== Histidine kinase (ntrB) in Pseudomonas aeruginosa [Q9HU60] ==

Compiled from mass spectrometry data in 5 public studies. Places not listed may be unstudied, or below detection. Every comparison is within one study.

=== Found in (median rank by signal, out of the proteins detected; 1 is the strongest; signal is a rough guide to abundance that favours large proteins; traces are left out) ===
• cultured cells: #1600 of 3700 (4 studies, 710 to 2700)
• cultured cells (Pseudomonas aeruginosa with Pseudomonas phage WCHPA-P1): #1700 of 3400 (1 study)
• cultured cells (Pseudomonas aeruginosa with Pseudomonas phage phiKZ): #2300 of 3300 (1 study)

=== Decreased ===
• nutrient-replete growth vs 48 h nitrogen starvation [Pseudomonas aeruginosa UCBPP-PA14 cells in MOPS minimal medium]: 5x (n=4)